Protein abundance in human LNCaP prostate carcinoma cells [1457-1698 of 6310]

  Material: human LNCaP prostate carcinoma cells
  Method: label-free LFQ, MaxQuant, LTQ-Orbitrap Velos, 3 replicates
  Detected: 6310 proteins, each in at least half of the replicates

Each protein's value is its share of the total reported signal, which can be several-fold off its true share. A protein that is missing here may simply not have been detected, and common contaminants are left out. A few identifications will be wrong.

| rank | symbol | protein id | protein name | abundance (ppm) |
| --- | --- | --- | --- | --- |
| 1457 | CAPZA2 | P47755 | F-actin-capping protein subunit alpha-2 | 150 |
| 1458 | USP15 | Q9Y4E8 | Ubiquitin carboxyl-terminal hydrolase 15 | 150 |
| 1459 | PRPF31 | Q8WWY3 | U4/U6 small nuclear ribonucleoprotein Prp31 | 150 |
| 1460 | NDUFB9 | Q9Y6M9 | NADH dehydrogenase [ubiquinone] 1 beta subcomplex subunit 9 | 150 |
| 1461 | MCM7 | P33993 | DNA replication licensing factor MCM7 | 150 |
| 1462 | PNKD | Q8N490 | Probable thioesterase PNKD | 150 |
| 1463 | NSDHL | Q15738 | Sterol-4-alpha-carboxylate 3-dehydrogenase, decarboxylating | 150 |
| 1464 | API5 | Q9BZZ5 | Apoptosis inhibitor 5 | 150 |
| 1465 | RAB6A | P20340 | Ras-related protein Rab-6A | 150 |
| 1466 | SDHC | Q99643 | Succinate dehydrogenase cytochrome b560 subunit, mitochondrial | 150 |
| 1467 | MBLAC2 | Q68D91 | Acyl-coenzyme A thioesterase MBLAC2 | 150 |
| 1468 | NOP14 | P78316 | Nucleolar protein 14 | 150 |
| 1469 | PON2 | Q15165 | Serum paraoxonase/arylesterase 2 | 150 |
| 1470 | SNRPD1 | P62314 | Small nuclear ribonucleoprotein Sm D1 | 150 |
| 1471 | DHRS4 | Q9BTZ2 | Dehydrogenase/reductase SDR family member 4 | 150 |
| 1472 | RAE1 | P78406 | mRNA export factor RAE1 | 150 |
| 1473 | TBL3 | Q12788 | Transducin beta-like protein 3 | 150 |
| 1474 | SLC30A9 | Q6PML9 | Proton-coupled zinc antiporter SLC30A9, mitochondrial | 150 |
| 1475 | TMED4 | Q7Z7H5 | Transmembrane emp24 domain-containing protein 4 | 150 |
| 1476 | ACBD3 | Q9H3P7 | Golgi resident protein GCP60 | 150 |
| 1477 | PCID2 | Q5JVF3 | PCI domain-containing protein 2 | 150 |
| 1478 | PNN | Q9H307 | Pinin | 150 |
| 1479 | FDPS | P14324 | Farnesyl pyrophosphate synthase | 150 |
| 1480 | SLC7A1 | P30825 | High affinity cationic amino acid transporter 1 | 150 |
| 1481 | INTS3 | Q68E01 | Integrator complex subunit 3 | 150 |
| 1482 | IAH1 | Q2TAA2 | Isoamyl acetate-hydrolyzing esterase 1 homolog | 150 |
| 1483 | SKIC8 | Q9GZS3 | Superkiller complex protein 8 | 150 |
| 1484 | MLH1 | P40692 | DNA mismatch repair protein Mlh1 | 150 |
| 1485 | RNF20 | Q5VTR2 | E3 ubiquitin-protein ligase BRE1A | 150 |
| 1486 | MCM5 | P33992 | DNA replication licensing factor MCM5 | 150 |
| 1487 | DYNC1I2 | Q13409 | Cytoplasmic dynein 1 intermediate chain 2 | 150 |
| 1488 | MAPRE1 | Q15691 | Microtubule-associated protein RP/EB family member 1 | 150 |
| 1489 | NUP188 | Q5SRE5 | Nucleoporin NUP188 | 150 |
| 1490 | EIF4G2 | P78344 | Eukaryotic translation initiation factor 4 gamma 2 | 150 |
| 1491 | RING1 | Q06587 | E3 ubiquitin-protein ligase RING1 | 150 |
| 1492 | BAG6 | P46379 | Large proline-rich protein BAG6 | 150 |
| 1493 | CAD | P27708 | Multifunctional protein CAD | 150 |
| 1494 | HK2 | P52789 | Hexokinase-2 | 140 |
| 1495 | CUL3 | Q13618 | Cullin-3 | 140 |
| 1496 | CHLSN | Q9BRJ6 | Protein cholesin | 140 |
| 1497 | CHCHD3 | Q9NX63 | MICOS complex subunit MIC19 | 140 |
| 1498 | PURB | Q96QR8 | Transcriptional regulator protein Pur-beta | 140 |
| 1499 | ARMC10 | Q8N2F6 | Armadillo repeat-containing protein 10 | 140 |
| 1500 | BAIAP2 | Q9UQB8 | BAR/IMD domain-containing adapter protein 2 | 140 |
| 1501 | PWP2 | Q15269 | Periodic tryptophan protein 2 homolog | 140 |
| 1502 | GULP1 | Q9UBP9 | PTB domain-containing engulfment adapter protein 1 | 140 |
| 1503 | ME1 | P48163 | NADP-dependent malic enzyme | 140 |
| 1504 | THOC1 | Q96FV9 | THO complex subunit 1 | 140 |
| 1505 | TAGLN2 | P37802 | Transgelin-2 | 140 |
| 1506 | TEX10 | Q9NXF1 | Testis-expressed protein 10 | 140 |
| 1507 | FOXRED1 | Q96CU9 | FAD-dependent oxidoreductase domain-containing protein 1 | 140 |
| 1508 | MIA2 | Q96PC5 | Melanoma inhibitory activity protein 2 | 140 |
| 1509 | NUDT5 | Q9UKK9 | ADP-sugar pyrophosphatase | 140 |
| 1510 | PSME2 | Q9UL46 | Proteasome activator complex subunit 2 | 140 |
| 1511 | PAFAH1B3 | Q15102 | Platelet-activating factor acetylhydrolase IB subunit alpha1 | 140 |
| 1512 | ESYT2 | A0FGR8 | Extended synaptotagmin-2 | 140 |
| 1513 | PLRG1 | O43660 | Pleiotropic regulator 1 | 140 |
| 1514 | TDG | Q13569 | G/T mismatch-specific thymine DNA glycosylase | 140 |
| 1515 | GMDS | O60547 | GDP-mannose 4,6 dehydratase | 140 |
| 1516 | TRNT1 | Q96Q11 | CCA tRNA nucleotidyltransferase 1, mitochondrial | 140 |
| 1517 | RP11-101E13.2-007 | Q5LJA5 | Ubiquitin carboxyl-terminal hydrolase L5 | 140 |
| 1518 | UBQLN1 | Q9UMX0 | Ubiquilin-1 | 140 |
| 1519 | UBAP2L | Q14157 | Ubiquitin-associated protein 2-like | 140 |
| 1520 | RNPS1 | Q15287 | RNA-binding protein with serine-rich domain 1 | 140 |
| 1521 | GTF3C1 | Q12789 | General transcription factor 3C polypeptide 1 | 140 |
| 1522 | EBNA1BP2 | Q99848 | Probable rRNA-processing protein EBP2 | 140 |
| 1523 | MRPL4 | Q9BYD3 | Large ribosomal subunit protein uL4m | 140 |
| 1524 | ABCB6 | Q9NP58 | ATP-binding cassette sub-family B member 6 | 140 |
| 1525 | DDX31 | Q9H8H2 | ATP-dependent DNA helicase DDX31 | 140 |
| 1526 | GCC2 | Q8IWJ2 | GRIP and coiled-coil domain-containing protein 2 | 140 |
| 1527 | RCL1 | Q9Y2P8 | RNA 3'-terminal phosphate cyclase-like protein | 140 |
| 1528 | JMJD6 | Q6NYC1 | Bifunctional arginine demethylase and lysyl-hydroxylase JMJD6 | 140 |
| 1529 | CTH | P32929 | Cystathionine gamma-lyase | 140 |
| 1530 | GRB2 | P62993 | Growth factor receptor-bound protein 2 | 140 |
| 1531 | AGL | P35573 | Glycogen debranching enzyme | 140 |
| 1532 | TOMM34 | Q15785 | Mitochondrial import receptor subunit TOM34 | 140 |
| 1533 | PCYT1A | P49585 | Choline-phosphate cytidylyltransferase A | 140 |
| 1534 | LAS1L | Q9Y4W2 | Ribosomal biogenesis protein LAS1L | 140 |
| 1535 | GLS | O94925 | Glutaminase kidney isoform, mitochondrial | 140 |
| 1536 | MAP2K1 | Q02750 | Dual specificity mitogen-activated protein kinase kinase 1 | 140 |
| 1537 | LIMK2 | P53671 | LIM domain kinase 2 | 140 |
| 1538 | HDHD3 | Q9BSH5 | Haloacid dehalogenase-like hydrolase domain-containing protein 3 | 140 |
| 1539 | ALG2 | Q9H553 | Alpha-1,3/1,6-mannosyltransferase ALG2 | 140 |
| 1540 | GAMT | Q14353 | Guanidinoacetate N-methyltransferase | 140 |
| 1541 | IMPACT | Q9P2X3 | Protein IMPACT | 140 |
| 1542 | MSI2 | Q96DH6 | RNA-binding protein Musashi homolog 2 | 140 |
| 1543 | COX6A1 | P12074 | Cytochrome c oxidase subunit 6A1, mitochondrial | 140 |
| 1544 | SUN1 | O94901 | SUN domain-containing protein 1 | 140 |
| 1545 | LNPEP | Q9UIQ6 | Leucyl-cystinyl aminopeptidase | 140 |
| 1546 | TBCB | Q99426 | Tubulin-folding cofactor B | 140 |
| 1547 | PTPN6 | P29350 | Tyrosine-protein phosphatase non-receptor type 6 | 140 |
| 1548 | PTGFRN | Q9P2B2 | Prostaglandin F2 receptor negative regulator | 140 |
| 1549 | MRPS14 | O60783 | Small ribosomal subunit protein uS14m | 140 |
| 1550 | IFT25 | Q9Y547 | Intraflagellar transport protein 25 homolog | 140 |
| 1551 | TIMM21 | Q9BVV7 | Mitochondrial import inner membrane translocase subunit Tim21 | 140 |
| 1552 | NPTN | Q9Y639 | Neuroplastin | 140 |
| 1553 | HDDC3 | Q8N4P3 | Guanosine-3',5'-bis(diphosphate) 3'-pyrophosphohydrolase MESH1 | 140 |
| 1554 | MTA1 | Q13330 | Metastasis-associated protein MTA1 | 140 |
| 1555 | RHOT1 | Q8IXI2 | Mitochondrial Rho GTPase 1 | 140 |
| 1556 | NUP54 | Q7Z3B4 | Nucleoporin p54 | 140 |
| 1557 | EMD | P50402 | Emerin | 140 |
| 1558 | TLE3 | Q04726 | Transducin-like enhancer protein 3 | 130 |
| 1559 | RHOC | P08134 | Rho-related GTP-binding protein RhoC | 130 |
| 1560 | WDR77 | Q9BQA1 | Methylosome protein WDR77 | 130 |
| 1561 | DENR | O43583 | Density-regulated protein | 130 |
| 1562 | HDAC2 | Q92769 | Histone deacetylase 2 | 130 |
| 1563 | DMAC2L | Q99766 | ATP synthase subunit s, mitochondrial | 130 |
| 1564 | PARS2 | Q7L3T8 | Probable proline--tRNA ligase, mitochondrial | 130 |
| 1565 | AP2A2 | O94973 | AP-2 complex subunit alpha-2 | 130 |
| 1566 | TBRG4 | Q969Z0 | FAST kinase domain-containing protein 4 | 130 |
| 1567 | MOGS | Q13724 | Mannosyl-oligosaccharide glucosidase | 130 |
| 1568 | HM13 | Q8TCT9 | Signal peptide peptidase | 130 |
| 1569 | NOC2L | Q9Y3T9 | Nucleolar complex protein 2 homolog | 130 |
| 1570 | GADD45GIP1 | Q8TAE8 | Large ribosomal subunit protein mL64 | 130 |
| 1571 | PLBD2 | Q8NHP8 | Putative phospholipase B-like 2 | 130 |
| 1572 | TNPO3 | Q9Y5L0 | Transportin-3 | 130 |
| 1573 | UBLCP1 | Q8WVY7 | Ubiquitin-like domain-containing CTD phosphatase 1 | 130 |
| 1574 | MGMT | P16455 | Methylated-DNA--protein-cysteine methyltransferase | 130 |
| 1575 | NCKAP1 | Q9Y2A7 | Nck-associated protein 1 | 130 |
| 1576 | LIG3 | P49916 | DNA ligase 3 | 130 |
| 1577 | CTPS1 | P17812 | CTP synthase 1 | 130 |
| 1578 | TMT1A | Q9H8H3 | Thiol S-methyltransferase TMT1A | 130 |
| 1579 | POLR2B | P30876 | DNA-directed RNA polymerase II subunit RPB2 | 130 |
| 1580 | GLYR1 | Q49A26 | Cytokine-like nuclear factor N-PAC | 130 |
| 1581 | CTR9 | Q6PD62 | RNA polymerase-associated protein CTR9 homolog | 130 |
| 1582 | PRSS8 | Q16651 | Prostasin | 130 |
| 1583 | USP10 | Q14694 | Ubiquitin carboxyl-terminal hydrolase 10 | 130 |
| 1584 | AP1S1 | P61966 | AP-1 complex subunit sigma-1A | 130 |
| 1585 | TOMM40 | O96008 | Mitochondrial import receptor subunit TOM40 homolog | 130 |
| 1586 | UQCRH | P07919 | Cytochrome b-c1 complex subunit 6, mitochondrial | 130 |
| 1587 | GRHL2 | Q6ISB3 | Grainyhead-like protein 2 homolog | 130 |
| 1588 | PRPS1 | P60891 | Ribose-phosphate pyrophosphokinase 1 | 130 |
| 1589 | DNAJC10 | Q8IXB1 | DnaJ homolog subfamily C member 10 | 130 |
| 1590 | DDAH1 | O94760 | N(G),N(G)-dimethylarginine dimethylaminohydrolase 1 | 130 |
| 1591 | MRPL47 | Q9HD33 | Large ribosomal subunit protein uL29m | 130 |
| 1592 | EEA1 | Q15075 | Early endosome antigen 1 | 130 |
| 1593 | ENY2 | Q9NPA8 | Transcription and mRNA export factor ENY2 | 130 |
| 1594 | MARS2 | Q96GW9 | Methionine--tRNA ligase, mitochondrial | 130 |
| 1595 | ITPRID2 | P28290 | Protein ITPRID2 | 130 |
| 1596 | SAMHD1 | Q9Y3Z3 | Deoxynucleoside triphosphate triphosphohydrolase SAMHD1 | 130 |
| 1597 | XPC | Q01831 | DNA repair protein complementing XP-C cells | 130 |
| 1598 | RFC3 | P40938 | Replication factor C subunit 3 | 130 |
| 1599 | DYNC1LI2 | O43237 | Cytoplasmic dynein 1 light intermediate chain 2 | 130 |
| 1600 | VWA8 | A3KMH1 | von Willebrand factor A domain-containing protein 8 | 130 |
| 1601 | GAK | O14976 | Cyclin-G-associated kinase | 130 |
| 1602 | PABPC4 | Q13310 | Polyadenylate-binding protein 4 | 130 |
| 1603 | RAB35 | Q15286 | Ras-related protein Rab-35 | 130 |
| 1604 | EIF2B3 | Q9NR50 | Translation initiation factor eIF2B subunit gamma | 130 |
| 1605 | HSPA14 | Q0VDF9 | Heat shock 70 kDa protein 14 | 130 |
| 1606 | DCTN2 | Q13561 | Dynactin subunit 2 | 130 |
| 1607 | CLINT1 | Q14677 | Clathrin interactor 1 | 130 |
| 1608 | YWHAG | P61981 | 14-3-3 protein gamma | 130 |
| 1609 | GNB1 | P62873 | Guanine nucleotide-binding protein G(I)/G(S)/G(T) subunit beta-1 | 130 |
| 1610 | EIF2AK2 | P19525 | Interferon-induced, double-stranded RNA-activated protein kinase | 130 |
| 1611 | NCSTN | Q92542 | Nicastrin | 130 |
| 1612 | EIF1AY | O14602 | Eukaryotic translation initiation factor 1A, Y-chromosomal | 130 |
| 1613 | NAP1L4 | Q99733 | Nucleosome assembly protein 1-like 4 | 130 |
| 1614 | APPL1 | Q9UKG1 | DCC-interacting protein 13-alpha | 130 |
| 1615 | MAT2A | P31153 | S-adenosylmethionine synthase isoform type-2 | 130 |
| 1616 | AKAP8L | Q9ULX6 | A-kinase anchor protein 8-like | 130 |
| 1617 | COX6B1 | P14854 | Cytochrome c oxidase subunit 6B1 | 130 |
| 1618 | ALYREF | Q86V81 | THO complex subunit 4 | 130 |
| 1619 | MRPS18B | Q9Y676 | Small ribosomal subunit protein mS40 | 130 |
| 1620 | EPB41 | P11171 | Protein 4.1 | 130 |
| 1621 | AIMP2 | Q13155 | Aminoacyl tRNA synthase complex-interacting multifunctional protein 2 | 130 |
| 1622 | MRPL50 | Q8N5N7 | Large ribosomal subunit protein mL50 | 130 |
| 1623 | NXF1 | Q9UBU9 | Nuclear RNA export factor 1 | 130 |
| 1624 | DHX30 | Q7L2E3 | ATP-dependent RNA helicase DHX30 | 130 |
| 1625 | PTRHD1 | Q6GMV3 | Putative peptidyl-tRNA hydrolase PTRHD1 | 130 |
| 1626 | DDX27 | Q96GQ7 | Probable ATP-dependent RNA helicase DDX27 | 130 |
| 1627 | DCAF11 | Q8TEB1 | DDB1- and CUL4-associated factor 11 | 130 |
| 1628 | JAGN1 | Q8N5M9 | Protein jagunal homolog 1 | 130 |
| 1629 | AIDA | Q96BJ3 | Axin interactor, dorsalization-associated protein | 130 |
| 1630 | SDAD1 | Q9NVU7 | Protein SDA1 homolog | 130 |
| 1631 | IK | Q13123 | Protein Red | 130 |
| 1632 | FLAD1 | Q8NFF5 | FAD synthase | 130 |
| 1633 | PELP1 | Q8IZL8 | Proline-, glutamic acid- and leucine-rich protein 1 | 130 |
| 1634 | WDR11 | Q9BZH6 | WD repeat-containing protein 11 | 130 |
| 1635 | ARHGAP1 | Q07960 | Rho GTPase-activating protein 1 | 130 |
| 1636 | GRIPAP1 | Q4V328 | GRIP1-associated protein 1 | 130 |
| 1637 | SCCPDH | Q8NBX0 | Saccharopine dehydrogenase-like oxidoreductase | 130 |
| 1638 | WDR75 | Q8IWA0 | WD repeat-containing protein 75 | 130 |
| 1639 | SLC25A15 | Q9Y619 | Mitochondrial ornithine transporter 1 | 130 |
| 1640 | PTER | Q96BW5 | N-acetyltaurine hydrolase | 130 |
| 1641 | CTSZ | Q9UBR2 | Cathepsin Z | 130 |
| 1642 | ALDOC | P09972 | Fructose-bisphosphate aldolase C | 130 |
| 1643 | PCYOX1L | Q8NBM8 | Prenylcysteine oxidase 1-like | 130 |
| 1644 | NDUFB6 | O95139 | NADH dehydrogenase [ubiquinone] 1 beta subcomplex subunit 6 | 130 |
| 1645 | POLR1B | Q9H9Y6 | DNA-directed RNA polymerase I subunit RPA2 | 130 |
| 1646 | INTS4 | Q96HW7 | Integrator complex subunit 4 | 130 |
| 1647 | SEPTIN5 | Q99719 | Septin-5 | 130 |
| 1648 | TSR1 | Q2NL82 | Pre-rRNA-processing protein TSR1 homolog | 130 |
| 1649 | EMC3 | Q9P0I2 | ER membrane protein complex subunit 3 | 130 |
| 1650 | MRPS25 | P82663 | Small ribosomal subunit protein mS25 | 120 |
| 1651 | WDR26 | Q9H7D7 | WD repeat-containing protein 26 | 120 |
| 1652 | CSNK2B | P67870 | Casein kinase II subunit beta | 120 |
| 1653 | IFT27 | Q9BW83 | Intraflagellar transport protein 27 homolog | 120 |
| 1654 | FAM114A2 | Q9NRY5 | Protein FAM114A2 | 120 |
| 1655 | B4DN31 | B4DN31 | Chitinase domain-containing protein 1 | 120 |
| 1656 | NGDN | Q8NEJ9 | Neuroguidin | 120 |
| 1657 | ITGA2 | P17301 | Integrin alpha-2 | 120 |
| 1658 | PRKCD | Q05655 | Protein kinase C delta type | 120 |
| 1659 | SUCLG1 | P53597 | Succinate--CoA ligase [ADP/GDP-forming] subunit alpha, mitochondrial | 120 |
| 1660 | KRR1 | Q13601 | KRR1 small subunit processome component homolog | 120 |
| 1661 | PPAT | Q06203 | Amidophosphoribosyltransferase | 120 |
| 1662 | NOP9 | Q86U38 | Nucleolar protein 9 | 120 |
| 1663 | REXO2 | Q9Y3B8 | Oligoribonuclease, mitochondrial | 120 |
| 1664 | TBC1D15 | Q8TC07 | TBC1 domain family member 15 | 120 |
| 1665 | MTPN | P58546 | Myotrophin | 120 |
| 1666 | GM2A | P17900 | Ganglioside GM2 activator | 120 |
| 1667 | DYNLRB1 | Q9NP97 | Dynein light chain roadblock-type 1 | 120 |
| 1668 | PIN4 | Q9Y237 | Peptidyl-prolyl cis-trans isomerase NIMA-interacting 4 | 120 |
| 1669 | EIF3K | Q9UBQ5 | Eukaryotic translation initiation factor 3 subunit K | 120 |
| 1670 | CARS2 | Q9HA77 | Probable cysteine--tRNA ligase, mitochondrial | 120 |
| 1671 | CUTA | O60888 | Protein CutA | 120 |
| 1672 | EGFR | P00533 | Epidermal growth factor receptor | 120 |
| 1673 | CTBP2 | P56545 | C-terminal-binding protein 2 | 120 |
| 1674 | FAF2 | Q96CS3 | FAS-associated factor 2 | 120 |
| 1675 | CRYL1 | Q9Y2S2 | Lambda-crystallin homolog | 120 |
| 1676 | CRYAB | P02511 | Alpha-crystallin B chain | 120 |
| 1677 | PSMA3 | P25788 | Proteasome subunit alpha type-3 | 120 |
| 1678 | RAB8A | P61006 | Ras-related protein Rab-8A | 120 |
| 1679 | SMARCE1 | Q969G3 | SWI/SNF-related matrix-associated actin-dependent regulator of chromatin subfamily E member 1 | 120 |
| 1680 | FAM98B | Q52LJ0 | Protein FAM98B | 120 |
| 1681 | COG7 | P83436 | Conserved oligomeric Golgi complex subunit 7 | 120 |
| 1682 | DNAJC9 | Q8WXX5 | DnaJ homolog subfamily C member 9 | 120 |
| 1683 | LARP7 | Q4G0J3 | La-related protein 7 | 120 |
| 1684 | UMPS | P11172 | Uridine 5'-monophosphate synthase | 120 |
| 1685 | POGZ | Q7Z3K3 | Pogo transposable element with ZNF domain | 120 |
| 1686 | COQ8A | Q8NI60 | Atypical kinase COQ8A, mitochondrial | 120 |
| 1687 | TMEM33 | P57088 | Transmembrane protein 33 | 120 |
| 1688 | VKORC1L1 | Q8N0U8 | Vitamin K epoxide reductase complex subunit 1-like protein 1 | 120 |
| 1689 | RNF40 | O75150 | E3 ubiquitin-protein ligase BRE1B | 120 |
| 1690 | HINT2 | Q9BX68 | Adenosine 5'-monophosphoramidase HINT2 | 120 |
| 1691 | BTAF1 | O14981 | TATA-binding protein-associated factor 172 | 120 |
| 1692 | AP2M1 | Q96CW1 | AP-2 complex subunit mu | 120 |
| 1693 | AP3D1 | O14617 | AP-3 complex subunit delta-1 | 120 |
| 1694 | EIF3H | O15372 | Eukaryotic translation initiation factor 3 subunit H | 120 |
| 1695 | EIF2AK4 | Q9P2K8 | eIF-2-alpha kinase GCN2 | 120 |
| 1696 | CNPY3 | Q9BT09 | Protein canopy homolog 3 | 120 |
| 1697 | DCTPP1 | Q9H773 | dCTP pyrophosphatase 1 | 120 |
| 1698 | TMEM214 | Q6NUQ4 | Transmembrane protein 214 | 120 |